Title: HexCer 18:1;O2/16:0

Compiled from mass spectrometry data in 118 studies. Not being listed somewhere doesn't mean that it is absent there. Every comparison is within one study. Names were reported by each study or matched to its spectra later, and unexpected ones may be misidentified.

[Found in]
- blood plasma (Homo sapiens) | 24 studies
- liver (Mus musculus) | 11 studies
- blood plasma (Mus musculus) | 10 studies
- blood serum (Mus musculus) | 5 studies
- brain (Mus musculus) | 4 studies
- feces (Homo sapiens) | 3 studies
- heart (Mus musculus) | 3 studies
- HEK293 cells (Homo sapiens) | 2 studies
- blood serum (Homo sapiens) | 2 studies
- liver (Homo sapiens) | 2 studies
- Th17 cells (Homo sapiens) | 2 studies
- iPSC-derived microglia (Homo sapiens) | 2 studies
- ear skin (Mus musculus) | 2 studies
- feces (Mus musculus) | 2 studies
- basal ganglia (Mus musculus) | 2 studies
- cerebellum (Mus musculus) | 2 studies
- cerebral cortex (Mus musculus) | 2 studies
- hippocampus (Mus musculus) | 2 studies
- hypothalamus (Mus musculus) | 2 studies
- medulla (Mus musculus) | 2 studies
- midbrain (Mus musculus) | 2 studies
- olfactory bulb (Mus musculus) | 2 studies
- pons (Mus musculus) | 2 studies
- thalamus (Mus musculus) | 2 studies
- liver tumor (Mus musculus) | 2 studies
- lung (Mus musculus) | 2 studies
- right ventricle (Rattus norvegicus) | 2 studies
- blood serum (Bos taurus) | 1 study
- blood plasma (Canis lupus familiaris) | 1 study
- MDCK cells (Canis lupus familiaris) | 1 study
- 17CM98 cells (Canis lupus familiaris) | 1 study
- Abram cells (Canis lupus familiaris) | 1 study
- Angus cells (Canis lupus familiaris) | 1 study
- Bliley cells (Canis lupus familiaris) | 1 study
- C2 cells (Canis lupus familiaris) | 1 study
- CML10C2 cells (Canis lupus familiaris) | 1 study
- CML6M cells (Canis lupus familiaris) | 1 study
- CMT12 cells (Canis lupus familiaris) | 1 study
- CMT27 cells (Canis lupus familiaris) | 1 study
- CTAC cells (Canis lupus familiaris) | 1 study
- Cindy-HSA cells (Canis lupus familiaris) | 1 study
- D17 cells (Canis lupus familiaris) | 1 study
- DH82 cells (Canis lupus familiaris) | 1 study
- Den-HSA cells (Canis lupus familiaris) | 1 study
- Gracie cells (Canis lupus familiaris) | 1 study
- HMPOS cells (Canis lupus familiaris) | 1 study
- Jones cells (Canis lupus familiaris) | 1 study
- McKinley cells (Canis lupus familiaris) | 1 study
- Moresco cells (Canis lupus familiaris) | 1 study
- Nike cells (Canis lupus familiaris) | 1 study
- OS24 cells (Canis lupus familiaris) | 1 study
- OSA8 cells (Canis lupus familiaris) | 1 study
- PARKS cells (Canis lupus familiaris) | 1 study
- SB cells (Canis lupus familiaris) | 1 study
- STSA-1 cells (Canis lupus familiaris) | 1 study
- Tyler1 cells (Canis lupus familiaris) | 1 study
- Tyler2 cells (Canis lupus familiaris) | 1 study
- Yamane cells (Canis lupus familiaris) | 1 study
- head (Drosophila melanogaster) | 1 study
- urine (Homo sapiens) | 1 study
- dedifferentiated liposarcoma cells (Homo sapiens) | 1 study
- dermal fibroblasts (Homo sapiens) | 1 study
- cerebrospinal fluid (Homo sapiens) | 1 study
- melanoma xenograft tumor (Homo sapiens with Mus musculus) | 1 study
- esophagus (Homo sapiens) | 1 study
- bone (Homo sapiens) | 1 study
- brain organoids (Homo sapiens) | 1 study
- intestinal lumen (Homo sapiens) | 1 study
- stool (Homo sapiens) | 1 study
- superior frontal white matter (Homo sapiens) | 1 study
- superior parietal grey matter (Homo sapiens) | 1 study
- superior parietal white matter (Homo sapiens) | 1 study
- fallopian tube epithelial cells (Homo sapiens) | 1 study
- ovarian cancer cells (Homo sapiens) | 1 study
- A375 cells (Homo sapiens) | 1 study
- hippocampus (Homo sapiens) | 1 study
- HCT116 spheroids (Homo sapiens) | 1 study
- HT-29 spheroids (Homo sapiens) | 1 study
- U2OS cells (Homo sapiens) | 1 study
- MCF-7 cells (Homo sapiens) | 1 study
- T-47D cells (Homo sapiens) | 1 study
- A549 cells (Homo sapiens) | 1 study
- T3M4 cells (Homo sapiens) | 1 study
- MIA PaCa-2 cells (Homo sapiens) | 1 study
- blood (Homo sapiens) | 1 study
- HAP1 cells (Homo sapiens) | 1 study
- Hep3B cells (Homo sapiens) | 1 study
- RCC4 cells (Homo sapiens) | 1 study
- HT-1080 cells (Homo sapiens) | 1 study
- C2C12 cells (Mus musculus) | 1 study
- adrenal gland (Mus musculus) | 1 study
- brown adipose tissue (Mus musculus) | 1 study
- eye (Mus musculus) | 1 study
- kidney (Mus musculus) | 1 study
- small intestine (Mus musculus) | 1 study
- testis (Mus musculus) | 1 study
- white adipose tissue (Mus musculus) | 1 study
- RAW264.7 cells (Mus musculus) | 1 study
- bone marrow-derived macrophages (Mus musculus) | 1 study
- blood plasma (Mus musculus with Plasmodium chabaudi) | 1 study
- cecum (Mus musculus with Escherichia coli) | 1 study
- cecum (Mus musculus) | 1 study
- spleen B cells (Mus musculus) | 1 study
- lung airways (Mus musculus) | 1 study
- blood serum (Mus musculus with Toxoplasma gondii) | 1 study
- cultured kidney cells (Mus musculus) | 1 study
- lung (Mus musculus with Mycobacterium tuberculosis) | 1 study
- colon mucosa (Mus musculus) | 1 study
- inguinal adipose tissue (Mus musculus) | 1 study
- perigonadal adipose tissue (Mus musculus) | 1 study
- retina (Mus musculus) | 1 study
- choroid/RPE (Mus musculus) | 1 study
- paw skin (Mus musculus) | 1 study
- stomach contents (Mus musculus) | 1 study
- proximal small intestine contents (Mus musculus) | 1 study
- mid small intestine contents (Mus musculus) | 1 study
- distal small intestine contents (Mus musculus) | 1 study
- bronchoalveolar lavage fluid (Mus musculus) | 1 study
- mPDAC1 cells (Mus musculus) | 1 study
- pancreatic tumor cancer cells (Mus musculus) | 1 study
- pancreatic cancer cells (Mus musculus) | 1 study
- gastrocnemius muscle (Mus musculus) | 1 study
- microglia (Mus musculus) | 1 study
- cortex (Mus musculus) | 1 study
- liver (Rattus norvegicus) | 1 study
- blood plasma (Rattus norvegicus) | 1 study
- feces (microbial community with Homo sapiens) | 1 study

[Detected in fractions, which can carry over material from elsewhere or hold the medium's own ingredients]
- corpus luteum, lipid droplets (Bos taurus) | 1 study
- SH-SY5Y cells, endolysosomes (Homo sapiens) | 1 study
- RAW264.7 cells, dense microsomes (Mus musculus) | 1 study
- RAW264.7 cells, mitochondria (Mus musculus) | 1 study
- RAW264.7 cells, nucleus (Mus musculus) | 1 study
- RAW264.7 cells, plasma membrane (Mus musculus) | 1 study
- endothelial cells, extracellular vesicles (Mus musculus) | 1 study
- heart, mitochondria (Mus musculus) | 1 study
- blood plasma, lipoprotein fractions (Mus musculus) | 1 study
- kidney cortex, mitochondria (Rattus norvegicus) | 1 study

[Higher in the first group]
- adipose tissue of wild-caught male Mozambique tilapia from Loskop Dam | pansteatitis vs healthy, in males | 54x (n=9)
- atria of approximately 20-week-old male FVB/N mice | dnPI3K transgene (homozygous) vs non-transgenic, males | 1.8x (n=7)
- atria of approximately 20-week-old male FVB/N mice | dnPI3K transgene (heterozygous) vs non-transgenic, males | 1.5x (n=10)
- blood plasma of adult male FVB/N mice | swim training (4 weeks) vs non-swimming | 2.1x (n=6)
- blood plasma of fasted adult Beagle dogs in the prednisolone study | prednisolone (3 days) vs before treatment | 2x (n=8)
- EDTA blood plasma of 10-month-old male db/db mice vs EDTA blood plasma of 10-month-old male db/m mice | db/db diabetic vs db/m control, both at daytime (ZT5) | 4.9x (n=4)
- blood plasma of male C57BL/6 mice | high-fat diet for 10 weeks vs chow diet, both in adult mice | 1.7x (n=10)
- plasma of female mice with experimental autoimmune encephalomyelitis | lauric acid-rich diet vs normal chow, both with vehicle | 2.3x (n=9)
- serum of adult male C57BL/6 mice 7 weeks after infection or mock infection | Toxoplasma gondii infection (7 weeks) vs uninfected | 1.8x (n=9)
- serum of male C57BL/6 STAM-model mice at 7 weeks of age | STZ plus high-fat diet (STAM) vs control at 7 weeks of age | 1.9x (n=5)
- serum of male C57BL/6 STAM-model mice at 10 weeks of age | STZ plus high-fat diet (STAM) vs control at 10 weeks of age | 2x (n=5)
- bone marrow-derived macrophages from male C57BL/6J mice | TLR2 ligand (48 h) vs untreated | 3.5x (n=4)
- bone marrow-derived macrophages from male C57BL/6J mice | TLR3 ligand (48 h) vs untreated | 1.6x (n=4)
- bone marrow-derived macrophages from male C57BL/6J mice | TLR4 ligand (48 h) vs untreated | 2x (n=4)
- bone marrow-derived macrophages from male C57BL/6J mice | TLR7 ligand (48 h) vs untreated | 5.8x (n=4); this study has 4 more such comparisons
- bone marrow-derived macrophages differentiated in culture from C57BL/6J mice | TLR2 ligand (24 h) vs untreated | 3.4x (n=4)
- bone marrow-derived macrophages differentiated in culture from C57BL/6J mice | TLR3 ligand (24 h) vs untreated | 2.1x (n=4)
- bone marrow-derived macrophages differentiated in culture from C57BL/6J mice | TLR4 ligand (24 h) vs untreated | 1.6x (n=4)
- bone marrow-derived macrophages differentiated in culture from C57BL/6J mice | TLR7 ligand (24 h) vs untreated | 5x (n=4); this study has 5 more such comparisons
- bone marrow-derived macrophages from C57BL/6J mice | TLR2 ligand (48 h) vs untreated, wild type | 6.4x (n=4)
- bone marrow-derived macrophages from C57BL/6J mice | TLR3 ligand (48 h) vs untreated, wild type | 1.8x (n=3)
- bone marrow-derived macrophages from C57BL/6J mice | TLR4 ligand (48 h) vs untreated, wild type | 3.2x (n=4)
- bone marrow-derived macrophages from C57BL/6J mice | TLR2 ligand (48 h) vs untreated, TRIF knockout | 5x (n=4); this study has 2 more such comparisons
- bone marrow-derived macrophages from C57BL/6J mice | TLR2 ligand (48 h) vs untreated | 5.5x (n=4)
- bone marrow-derived macrophages from C57BL/6J mice | TLR4 ligand (48 h) vs untreated | 1.8x (n=4)
- bone marrow-derived macrophages from C57BL/6J mice | TLR7 ligand (48 h) vs untreated | 4.7x (n=4)
- bone marrow-derived macrophages from C57BL/6J mice | TLR9 ligand (48 h) vs untreated | 5.1x (n=4)
- bone marrow-derived macrophages from C57BL/6J mice | TLR4 ligand (48 h) vs untreated, in MyD88 knockout | 2.6x (n=4)
- bone marrow-derived macrophages from C57BL/6J mice, wild-type | interferon-beta vs untreated | 1.8x (n=4)
- bone marrow-derived macrophages from C57BL/6J mice, wild-type | interferon-gamma vs untreated | 2.9x (n=4)
- bone marrow-derived macrophages from C57BL/6J mice, wild-type | TLR4 ligand vs untreated | 3.9x (n=4)
- bone marrow-derived macrophages from C57BL/6J mice, wild-type | TLR4 ligand plus interferon-gamma vs untreated | 1.8x (n=4); this study has 2 more such comparisons
- bronchoalveolar lavage fluid of adult male C57BL/6 mice | bleomycin (1 week) vs saline | 2.3x (n=6)
- ear skin of mice at 10 weeks of age | Spade vs wild type at 10 weeks | 4x (n=3)
- hearts of seven-month-old male mice on a chow diet, fed | VLCAD knockout vs wild type, both on chow diet and fed | 3.1x (n=9)
- left ventricle heart tissue of mice | infarct region 3 h after ischemia/reperfusion vs sham control | 1.9x (n=6)
- left ventricle heart tissue of mice | infarct region 24 h after ischemia/reperfusion vs sham control | 8.8x (n=6)
- left ventricle heart tissue of mice | infarct region 3 days after ischemia/reperfusion vs sham control | 18x (n=6)
- left ventricle heart tissue of mice | infarct region 7 days after ischemia/reperfusion vs sham control | 9.4x (n=6); this study has 2 more such comparisons
- human HEK293 cells | GBA1 knockout vs wild type | 1.7x (n=15)
- human iPSC-derived microglia-like cells (iMG) | GBA1 E326K variant vs wild type | 1.8x (n=3)
- liver of 8-10 week old male C57BL/6J mice | Fads2 knockout vs wild type | 2.2x (n=3)
- liver of adult male C57BL/6J mice | high fat diet vs low fat diet, both with vehicle | 1.5x (n=10)
- lung of adult female BALB/c mice | 4 weeks after Mycobacterium tuberculosis infection vs uninfected | 2.5x (n=6)
- lung of adult female BALB/c mice | 12 weeks after Mycobacterium tuberculosis infection vs uninfected | 2.5x (n=5)
- microdissected lung airways of adult female BALB/c mice | house dust mite sensitization vs saline, filtered air | 4.4x (n=8)
- microdissected lung airways of adult male BALB/c mice | house dust mite sensitization vs saline, filtered air | 6.1x (n=8)
- KrasG12D; Trp53-null mouse pancreatic ductal adenocarcinoma cells (mPDAC1) cultured in RPMI-1640 | lipid-depleted vs lipid-replete serum, in RPMI | 4.7x (n=3)
- right ventricular free wall of adult male rats | monocrotaline with vehicle vs control | 2.9x (n=10)
- splenic B cells isolated from mice | SCAP knockout vs wild type, anti-CD40 24 h | 1.8x (n=4)
- human T-47D breast cancer cells | giredestrant (1 nM, 7 days) vs DMSO | 1.7x (n=4)
- human T-47D breast cancer cells | giredestrant plus palbociclib (7 days) vs DMSO | 2.1x (n=4)
- ventricles of approximately 20-week-old female FVB/N mice | dnPI3K transgene (homozygous) vs non-transgenic, females | 1.6x (n=11)

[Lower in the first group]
- human A549 lung cancer cells with doxycycline-inducible NRF2 shRNA and rescue construct | doxycycline vs no doxycycline, NRF2 Neh4,5 mutant construct | 1.6x (n=4)
- plasma of mice bearing A375 human melanoma xenografts | long-chain triglyceride ketogenic diet vs control diet | 1.7x (n=11)
- plasma of mice bearing A375 human melanoma xenografts | LCT-MCT ketogenic diet vs control diet | 1.7x (n=10)
- plasma of mice bearing WM3000 human melanoma xenografts | long-chain triglyceride ketogenic diet vs control diet | 1.5x (n=12)
- plasma of mice bearing WM3000 human melanoma xenografts | LCT-MCT ketogenic diet vs control diet | 1.5x (n=12); this study has 2 more such comparisons
- brain hemisphere of GBA1 E326K knock-in mice on a C57Bl/6 background | homozygous GBA1 E326K knock-in vs wild type | 1.5x (n=10)
- CD4+ T cells from human umbilical cord blood activated with anti-CD3/anti-CD28 in culture | Th17 differentiation vs Th0 control | 1.6x (n=4)
- mouse Ift88-null kidney cells | Ift88 knockout vs Ift88 rescue | 1.5x (n=6)
- small extracellular vesicles secreted by cultured endothelial cells | CD36 knockout vs wild type, both treated with BSA alone | 6.3x (n=4)
- small extracellular vesicles secreted by cultured endothelial cells | CD36 knockout vs wild type, both treated with oleic acid:BSA | 5.7x (n=4)
- liver of male C57BL/6 mice at 8 weeks of diet | trans-fat diet vs control diet, 8 weeks | 1.7x (n=6)
- human MCF-7 breast cancer cells | giredestrant (7 days) vs DMSO | 1.9x (n=4)
- human MCF-7 breast cancer cells | giredestrant (14 days) vs DMSO | 3.1x (n=4)
- human MCF-7 breast cancer cells | giredestrant (1 nM, 7 days) vs DMSO | 1.6x (n=4)
- right ventricular free wall of adult male rats | SC144 vs vehicle, both in monocrotaline rats | 2.4x (n=10)
- ventricles of approximately 20-week-old female FVB/N mice | caPI3K transgene (homozygous) vs non-transgenic, females | 1.5x (n=12)

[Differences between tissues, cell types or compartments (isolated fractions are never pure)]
- left ventricle heart tissue of mice | infarct vs remote region 3 days after ischemia/reperfusion | 4.1x higher (n=6)
- left ventricle heart tissue of mice | infarct vs remote region 7 days after ischemia/reperfusion | 4.7x higher (n=6)